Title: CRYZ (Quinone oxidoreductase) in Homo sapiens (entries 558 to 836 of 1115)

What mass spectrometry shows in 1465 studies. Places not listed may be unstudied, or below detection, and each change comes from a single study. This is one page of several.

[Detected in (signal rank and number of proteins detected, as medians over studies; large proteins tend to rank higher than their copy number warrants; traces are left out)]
- luminal progenitor cells: no. 1400 of 5800 (1 study)
- T-ALL cells: no. 1300 of 4800 (2 studies, 920 to 1600)
- aortic endothelial cells: no. 1400 of 6100 (2 studies, 1300 to 1500)
- CD8+ T cell clones: no. 970 of 2800 (1 study)
- SCaBER cells: no. 1300 of 5400 (1 study)
- BxPC-3 cells: no. 1100 of 3300 (3 studies, 1000 to 1100)
- A375 cells: no. 1400 of 5900 (14 studies, middle half 1000 to 1600)
- SNU-423 cells: no. 1500 of 6600 (1 study)
- fibroblastic foci: no. 820 of 2000 (2 studies, 680 to 960)
- A673 cells: no. 1400 of 5900 (2 studies, 950 to 1900)
- WM239A cells: no. 1600 of 7200 (1 study)
- OPM-2 cells: no. 1700 of 8100 (1 study)
- intrahepatic cholangiocarcinoma cell lines: no. 940 of 2700 (1 study)
- pancreatic tumor stroma: no. 800 of 1900 (1 study)
- 2102Ep cells: no. 1000 of 3200 (1 study)
- cardiac organoids: no. 1300 of 5200 (2 studies, 680 to 2000)
- LP-1 cells: no. 1700 of 8100 (1 study)
- MRC-5 cells: no. 1400 of 5900 (1 study)
- fibroblasts (Homo sapiens with Human betaherpesvirus 5): no. 1500 of 6900 (1 study)
- mesenchymal stem cells: no. 1300 of 4800 (4 studies, 480 to 1700)
- OKF6/TERT1 cells: no. 1200 of 4100 (1 study)
- HCA2 fibroblasts: no. 830 of 2000 (1 study)
- IMR-32 cells: no. 1100 of 3200 (1 study)
- HEK293T cells: no. 1400 of 5400 (42 studies, middle half 1100 to 1900)
- C1R cells: no. 890 of 2200 (1 study)
- T-REx-293 cells: no. 1600 of 7100 (2 studies, 1100 to 2100)
- lymphoma cell lines: no. 1800 of 9100 (1 study)
- NB1 cells: no. 1700 of 8300 (2 studies, 1500 to 1900)
- gingival crevicular fluid (Homo sapiens with microbial community): no. 940 of 2500 (1 study)
- T47D cells: no. 1200 of 4300 (8 studies, middle half 1000 to 1300)
- OE33 cells: no. 1300 of 4600 (2 studies, 1200 to 1300)
- trophectoderm-like cells: no. 1800 of 8600 (1 study)
- CD8+ CAR-T cells: no. 1500 of 6400 (1 study)
- EA.hy926 cells: no. 1700 of 7900 (2 studies, 1400 to 2000)
- dermis: no. 960 of 2500 (2 studies, 610 to 1300)
- epidermis: no. 950 of 2400 (2 studies, 470 to 1400)
- Tig120 fibroblasts: no. 1100 of 3500 (1 study)
- KGN cells: no. 1200 of 4100 (3 studies, 1100 to 1600)
- small intestine epithelium: no. 570 of 890 (1 study)
- brain microvascular endothelial cells: no. 1300 of 4900 (5 studies, 200 to 2200)
- ABC-1 cells: no. 1100 of 3300 (1 study)
- testis: no. 1200 of 3900 (2 studies, 730 to 1700)
- neuroepithelial stem cells: no. 1100 of 3200 (1 study)
- NCI-H1650 cells: no. 1100 of 3300 (1 study)
- MRC-5 cells (Homo sapiens with Simian adenovirus Y25 with Severe acute respiratory syndrome coronavirus 2): no. 1500 of 5900 (1 study)
- ascending colon: no. 920 of 2300 (1 study)
- MO3.13 cells: no. 870 of 2000 (3 studies, 720 to 1100)
- CD34+ bone marrow cells: no. 1300 of 4100 (1 study)
- ileal surface epithelium: no. 640 of 1100 (1 study)
- microglia: no. 1700 of 7200 (1 study)
- placenta: no. 890 of 2100 (2 studies, 820 to 970)
- outer annulus fibrosus: no. 770 of 1500 (1 study)
- MDA-MB-436 cells: no. 800 of 1600 (1 study)
- bone marrow leukemic blasts: no. 920 of 2200 (1 study)
- HFE cells: no. 810 of 1700 (1 study)
- monocyte-derived mature dendritic cells: no. 1200 of 3900 (1 study)
- neural retina: no. 560 of 810 (1 study)
- HEL cells: no. 1500 of 5500 (1 study)
- ARPE-19 cells: no. 1600 of 6600 (2 studies, 1100 to 2100)
- 293T cells: no. 1500 of 5400 (2 studies, 1200 to 1800)
- Huh7 cells (Homo sapiens with Dengue virus): no. 860 of 1800 (1 study)
- LNCaP cells: no. 1400 of 5000 (8 studies, middle half 1300 to 1600)
- SW480 and SW620 cells: no. 1200 of 3700 (1 study)
- AC16 cells: no. 1600 of 6500 (2 studies, 1500 to 1700)
- sural nerve: no. 610 of 920 (1 study)
- 3D bone model: no. 1200 of 3300 (1 study)
- Kasumi-1 cells: no. 1400 of 5000 (2 studies, 1300 to 1600)
- osteosarcoma cells: no. 1700 of 7100 (1 study)
- HGEK-16 gingival keratinocytes (Homo sapiens with Aggregatibacter actinomycetemcomitans): no. 1200 of 3300 (1 study)
- MCF10A cells: no. 1400 of 4500 (10 studies, middle half 1100 to 1500)
- urothelial tumor cells: no. 1200 of 3700 (1 study)
- OMM2.3 cells: no. 1200 of 3300 (1 study)
- HPDE cells: no. 1000 of 2500 (1 study)
- differentiated SH-SY5Y cells: no. 740 of 1300 (1 study)
- melanoma tumor: no. 1100 of 2700 (1 study)
- frontal lobe: no. 1100 of 3000 (1 study)
- MOLT-4 cells: no. 1500 of 5600 (2 studies, 1400 to 1700)
- HT-1080 cells: no. 1500 of 5000 (5 studies, 1300 to 2000)
- stem cell-derived cerebral organoids: no. 1500 of 5600 (1 study)
- tonsil: no. 1200 of 3600 (2 studies, 1100 to 1400)
- SK-N-BE(2) cells: no. 1700 of 6600 (2 studies, 1400 to 1900)
- blood: no. 640 of 950 (1 study)
- 293T cells (Homo sapiens with Severe acute respiratory syndrome coronavirus 2): no. 1800 of 7600 (1 study)
- DU145 cells: no. 1600 of 6200 (2 studies, 1000 to 2300)
- cardiac microtissue: no. 1200 of 3300 (1 study)
- MelJuSo cells: no. 1500 of 5000 (2 studies, 1400 to 1600)
- keratinocytes: no. 1300 of 4100 (6 studies, 760 to 1600)
- SU-DIPGXIII cells: no. 1100 of 2600 (1 study)
- HFFF2 cells: no. 1700 of 6700 (1 study)
- duodenum: no. 760 of 1300 (2 studies, 710 to 810)
- macrophages: no. 1300 of 3900 (1 study)
- iPSC-derived dopaminergic neurons: no. 2000 of 8800 (1 study)
- surgical drain fluid: no. 860 of 1700 (1 study)
- blood platelets: no. 1200 of 3200 (3 studies, 1200 to 1300)
- neutrophils: no. 1300 of 3900 (2 studies, 930 to 1700)
- NALM-6 cells: no. 1900 of 8100 (1 study)
- A375R cells: no. 1600 of 5600 (1 study)
- sperm: no. 1400 of 4500 (6 studies, 700 to 1800)
- HGEK-16 gingival keratinocytes (Homo sapiens with Aggregatibacter aphrophilus): no. 1200 of 3300 (1 study)
- THP-1 macrophages (Homo sapiens with Vaccinia virus): no. 1800 of 7200 (1 study)
- ACH-3P cells: no. 1100 of 2600 (1 study)
- Huh7 xenograft tumor (Homo sapiens with Mus musculus): no. 1400 of 4400 (1 study)
- Merkel cell carcinoma xenograft tumor (Homo sapiens with Mus musculus): no. 2200 of 11000 (1 study)
- UM-UC-3 cells: no. 1400 of 4100 (2 studies, 850 to 1900)
- UT-7 cells: no. 1600 of 5900 (1 study)
- iPSC-derived neural cells: no. 2000 of 8300 (1 study)
- endothelial cells: no. 1400 of 4300 (1 study)
- mesangial cells: no. 1800 of 6800 (1 study)
- SeAx cells: no. 1300 of 3500 (1 study)
- BT-549 cells: no. 1700 of 5900 (4 studies, 1500 to 1800)
- MOLM-13 cells: no. 1700 of 5800 (3 studies, 740 to 2000)
- MM6 cells: no. 1700 of 5900 (1 study)
- platelets: no. 1300 of 3500 (4 studies, 870 to 1300)
- foreskin fibroblasts: no. 1200 of 3000 (3 studies, 1100 to 2800)
- CaOV3 cells: no. 1600 of 5000 (1 study)
- urothelial cells: no. 1900 of 7500 (1 study)
- myotubes: no. 1100 of 2500 (3 studies, 1100 to 1600)
- CCRF-CEM cells: no. 1300 of 3600 (1 study)
- nasal epithelium ALI culture: no. 1400 of 4300 (1 study)
- Mono-Mac-6 cells: no. 1700 of 6000 (1 study)
- alveoli: no. 830 of 1400 (1 study)
- CHP-212 cells: no. 970 of 1900 (1 study)
- umbilical vein endothelial cells: no. 1600 of 5400 (5 studies, 800 to 2100)
- nasal epithelium ALI culture (Homo sapiens with Severe acute respiratory syndrome coronavirus 2): no. 1500 of 4300 (1 study)
- LNCaP-abl cells: no. 960 of 1900 (1 study)
- placental villi (Homo sapiens with Zika virus): no. 1300 of 3200 (1 study)
- EOL-1 cells: no. 1700 of 5900 (1 study)
- MCF-7 cells: no. 1500 of 4800 (28 studies, middle half 1300 to 1700)
- HFFF-TERT fibroblasts (Homo sapiens with Vaccinia virus): no. 1900 of 6900 (2 studies, 1800 to 1900)
- Flp-In 293 cells: no. 2000 of 7700 (1 study)
- HFFF-TERT fibroblasts: no. 1900 of 6900 (2 studies, 1800 to 1900)
- NIH:OVCAR-3 cells: no. 1600 of 4900 (1 study)
- urothelial cells (Homo sapiens with BK polyomavirus): no. 1900 of 7500 (1 study)
- LOUCY cells: no. 1400 of 3600 (1 study)
- hTERT-BJ-5ta fibroblasts: no. 1100 of 2300 (1 study)
- SW1463 cells: no. 2100 of 8600 (1 study)
- 1321N1 cells: no. 2300 of 11000 (1 study)
- HSB-2 cells: no. 1300 of 3300 (1 study)
- HAP1 cells: no. 1900 of 7000 (12 studies, middle half 1700 to 2000)
- HGEK-16 gingival keratinocytes: no. 1300 of 3100 (1 study)
- MDA-MB-231 cells: no. 1600 of 4700 (34 studies, middle half 1200 to 2000)
- neuroblastoma cells: no. 1400 of 3800 (1 study)
- myoblasts: no. 1200 of 2700 (2 studies, 980 to 1400)
- Expi293F cells: no. 1300 of 3400 (1 study)
- BLM cells: no. 2000 of 7700 (1 study)
- spleen: no. 1300 of 3200 (1 study)
- thrombus: no. 1100 of 2300 (1 study)
- KM12 cells: no. 1800 of 5500 (2 studies, 860 to 2600)
- BPH1 cells: no. 940 of 1600 (1 study)
- U1 cells (Homo sapiens with Human immunodeficiency virus 1): no. 1900 of 6400 (1 study)
- fibroblasts (Homo sapiens with Murine respirovirus): no. 2000 of 7300 (1 study)
- bone marrow stromal stem cells: no. 1400 of 3700 (1 study)
- BE(2)-C cells: no. 2000 of 7400 (1 study)
- MCF7-TR cells: no. 1300 of 3100 (1 study)
- cardiac fibroblasts: no. 1400 of 3200 (2 studies, 1200 to 1500)
- ALL-SIL cells: no. 1400 of 3300 (1 study)
- HGEK-16 gingival keratinocytes (Homo sapiens with Aggregatibacter aphrophilus with Aggregatibacter actinomycetemcomitans): no. 1400 of 3300 (1 study)
- tumor pericytes: no. 1800 of 5600 (1 study)
- intestine: no. 1200 of 2400 (2 studies, 1100 to 1200)
- TT cells: no. 2200 of 8100 (1 study)
- C-33 A cells: no. 900 of 1400 (1 study)
- bladder cancer cell lines: no. 1700 of 4900 (1 study)
- iPSC-derived neurons: no. 2000 of 6900 (5 studies, 580 to 2300)
- iPSC-derived macrophages: no. 1600 of 4500 (4 studies, 700 to 2500)
- iPSC-derived neural stem cells: no. 950 of 1500 (1 study)
- vertebra: no. 1900 of 5700 (1 study)
- iPSC-derived neural stem cells (Homo sapiens with Zika virus): no. 950 of 1500 (1 study)
- iPSC-derived neural stem cells (Homo sapiens with Dengue virus): no. 950 of 1500 (1 study)
- PLB-985 cells: no. 1900 of 5900 (1 study)
- PEER cells: no. 1400 of 3400 (1 study)
- Patu-T cells: no. 1300 of 2800 (1 study)
- LUHMES cells: no. 1700 of 4700 (2 studies, 1500 to 1900)
- LGG275 astrocytoma cells: no. 1800 of 5300 (1 study)
- HCC1937 cells: no. 1600 of 4100 (1 study)
- D283 Med cells: no. 2400 of 9600 (1 study)
- appendix: no. 1100 of 2000 (1 study)
- H4 cells: no. 1800 of 5100 (1 study)
- LM2 cells: no. 2100 of 7400 (1 study)
- H1688 cells: no. 1200 of 2200 (1 study)
- urine: no. 1200 of 2200 (5 studies, 320 to 1400)
- midbrain organoids: no. 1700 of 4400 (2 studies, 1000 to 2300)
- proximal colon: no. 990 of 1600 (1 study)
- SNU-387 cells: no. 2000 of 6300 (2 studies, 1100 to 2900)
- SK-N-BE(2)-C cells: no. 1700 of 4700 (1 study)
- peripheral blood AML blasts: no. 1900 of 5500 (1 study)
- OCI-AML3 cells: no. 1700 of 4300 (3 studies, 1300 to 2800)
- sputum: no. 1200 of 2000 (1 study)
- H1792 cells: no. 1400 of 2900 (1 study)
- NCI-H292 cells: no. 1200 of 2000 (1 study)
- QH cells: no. 1500 of 3500 (1 study)
- activated CD4+ T cells: no. 1500 of 3400 (1 study)
- distal colon: no. 1000 of 1600 (1 study)
- AMO-1 cells: no. 1900 of 5300 (1 study)
- placental villi: no. 1500 of 3200 (1 study)
- NLF cells: no. 1600 of 3600 (1 study)
- thymus: no. 1400 of 3100 (1 study)
- CHLA-266 cells: no. 1400 of 2700 (1 study)
- osteoblasts: no. 2200 of 7100 (1 study)
- trophectoderm stem cells: no. 1400 of 3000 (1 study)
- RD cells (Homo sapiens with Enterovirus A71): no. 1300 of 2600 (1 study)
- T24 cells: no. 2000 of 5700 (3 studies, 1400 to 2000)
- TEX cells: no. 2200 of 6800 (1 study)
- SCC-25 cells: no. 1500 of 3300 (1 study)
- BJ fibroblasts: no. 1300 of 2500 (1 study)
- MOLT-16 cells: no. 1500 of 3400 (1 study)
- neural stem cell spheroids: no. 1400 of 2600 (1 study)
- esophageal epithelium: no. 1400 of 2500 (1 study)
- MV4-11 cells: no. 2200 of 6700 (5 studies, 1700 to 3000)
- HFF cells infected with parasites (Toxoplasma gondii with Homo sapiens): no. 1700 of 4000 (1 study)
- CHME3 cells: no. 1700 of 3800 (1 study)
- BeWo b30 cells: no. 1700 of 4000 (1 study)
- giant cell tumor of bone cells: no. 2300 of 7000 (1 study)
- MFM223 and MDA-MB-231 cells: no. 2300 of 6900 (1 study)
- low-grade serous ovarian cancer cells: no. 1600 of 3400 (1 study)
- bone marrow mesenchymal progenitor cells: no. 1600 of 3500 (1 study)
- sonicate fluid: no. 1400 of 2700 (1 study)
- HD-MB03 cells: no. 1800 of 4300 (2 studies, 1600 to 2000)
- Hs 766T cells: no. 1400 of 2400 (2 studies, 1200 to 1500)
- pleura: no. 2100 of 5500 (1 study)
- vertebra bone marrow: no. 2100 of 5400 (1 study)
- SET-2 cells: no. 2200 of 5900 (1 study)
- SGBS preadipocytes: no. 1400 of 2600 (1 study)
- air-liquid interface bronchial epithelial cultures (Homo sapiens with Rhinovirus C): no. 1200 of 1900 (1 study)
- urothelial tumoroids: no. 1800 of 3800 (1 study)
- OECM-1 cells: no. 2400 of 6700 (1 study)
- HPAC cells: no. 1400 of 2400 (1 study)
- bone marrow plasma cells: no. 2100 of 4900 (2 studies, 1900 to 2200)
- tumor-associated macrophages: no. 2000 of 4700 (2 studies, 1300 to 2700)
- THP-1 cells: no. 2300 of 6100 (10 studies, middle half 1800 to 2600)
- JJN-3 cells: no. 2800 of 8400 (1 study)
- RPMI-8226 cells: no. 2400 of 6200 (2 studies, 2300 to 2500)
- MDA-MB-435 cells: no. 1400 of 2000 (1 study)
- monocytes: no. 1800 of 3400 (2 studies, 1500 to 2200)
- SQ20B cells: no. 1800 of 3200 (1 study)
- breast cell lines: no. 1500 of 2300 (1 study)
- tumor interstitial fluid: no. 1500 of 2200 (1 study)
- MDA-MB-415 cells: no. 2000 of 4000 (1 study)
- cultured breast cell line: no. 2600 of 6900 (1 study)
- HPB-ALL cells: no. 1800 of 3200 (1 study)
- iPSC-derived microglia: no. 2200 of 4800 (4 studies, 950 to 4000)
- 143B cells: no. 2100 of 4500 (1 study)
- ML-2 cells: no. 2400 of 5800 (1 study)
- OCI-AML5 cells: no. 2500 of 5900 (1 study)
- HCT-15 cells: no. 2500 of 5900 (2 studies, 1500 to 3500)
- RC-K8 cells: no. 2900 of 7800 (1 study)
- triple-negative breast cancer cells: no. 1600 of 2300 (1 study)
- THP-1 macrophages: no. 2500 of 5500 (6 studies, 1900 to 3200)
- U937 cells: no. 2600 of 6100 (4 studies, 2100 to 2800)
- glioblastoma stem cells: no. 2000 of 3400 (1 study)
- OCI-Ly1 cells: no. 3000 of 7900 (1 study)
- THP-1 cells (Homo sapiens with Semliki Forest virus): no. 2400 of 4900 (1 study)
- P12-ICHIKAWA cells: no. 2000 of 3300 (1 study)
- OMM2.5 cells: no. 2000 of 3400 (1 study)
- KBM-7 cells: no. 3000 of 7500 (1 study)
- aortic smooth muscle cells: no. 2500 of 5300 (1 study)
- intermediate monocytes: no. 2200 of 4100 (1 study)
- HBEC3-KT cells: no. 2300 of 4600 (1 study)
- hCMEC/D3 cells: no. 2600 of 5500 (2 studies, 2100 to 3000)
- OCI cells: no. 1800 of 2600 (1 study)
- adipose-derived stem cells: no. 2000 of 3100 (1 study)
- embryoid bodies: no. 3000 of 7200 (1 study)
- KM12L4a cells: no. 2700 of 5600 (1 study)
- MM.1S cells: no. 2800 of 5900 (7 studies, 1500 to 3600)
- blood neutrophils: no. 2300 of 4100 (4 studies, 260 to 2600)
- dermal lymphatic endothelial cells: no. 2500 of 4600 (1 study)
- KMS-34 cells: no. 2500 of 4700 (1 study)
- HFFF-TERT fibroblasts (Homo sapiens with human cytomegalovirus): no. 2800 of 5800 (1 study)
- OCI-AML2 cells: no. 2900 of 6100 (1 study)
- MKL-1 cells (Homo sapiens with Merkel cell polyomavirus): no. 2400 of 3900 (1 study)
- VCaP cells: no. 3100 of 6300 (2 studies, 2600 to 3500)
- NCI-H929 cells: no. 3600 of 8500 (1 study)
- lung microvascular endothelial cells: no. 2800 of 4600 (1 study)
- hematopoietic stem cells: no. 2400 of 3500 (1 study)
- stem cell-derived islets: no. 2900 of 4700 (1 study)
- A431 cells: no. 3800 of 7900 (3 studies, 1200 to 4700)
- TIG-3 cells: no. 3900 of 6700 (1 study)
- BT-20 cells: no. 4300 of 8100 (1 study)
- cholangiocytes: no. 4200 of 7500 (1 study)
- NCI-H1975 cells: no. 4400 of 7900 (1 study)